**Actin-binding lim zn-finger protein limatin involved in axon guidance (unc-115), Caenorhabditis elegans [Q19240]**

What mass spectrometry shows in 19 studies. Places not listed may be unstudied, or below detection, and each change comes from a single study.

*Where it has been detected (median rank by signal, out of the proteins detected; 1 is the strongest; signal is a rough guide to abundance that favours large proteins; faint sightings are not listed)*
  whole animal	#1600 of 5000 (3 studies, 1500 to 2000)
  whole organism	#1800 of 4100 (6 studies, 1300 to 2300)
  whole body	#2300 of 5100 (4 studies, 2000 to 2700)
  young adult	#2500 of 5200 (2 studies, 1800 to 3300)

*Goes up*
  UV-B (60 mJ/cm2, 6 h) vs mock treatment — whole L1 larvae of Caenorhabditis elegans (wild type N2) — 1.5× (n=5)
  adult day 12 vs adult day 2, both control RNAi — whole adult Caenorhabditis elegans worms fed E. coli HT115 — 1.6× (n=5)

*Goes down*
  L3 larvae (exiting dauer) vs dauer larvae — whole daf-2(e1370) mutant Caenorhabditis elegans larvae — quantified only in dauer (n=3)
  added Sip1 vs no added chaperone — insoluble fraction of lysate from non-synchronized hsp-17 deletion Caenorhabditis elegans heated at 37 °C — 2.7× (n=4)

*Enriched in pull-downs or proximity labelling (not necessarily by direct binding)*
  UFD-3 TurboID pull-down vs no TurboID control — streptavidin pull-downs from Caenorhabditis elegans worms — 6.9× (n=3)
  TurboID::NPP-14 pull-down vs TurboID::PIE-1 3'UTR control — TurboID proximity-labelling pull-downs from adult Caenorhabditis elegans — 2.3× (n=3)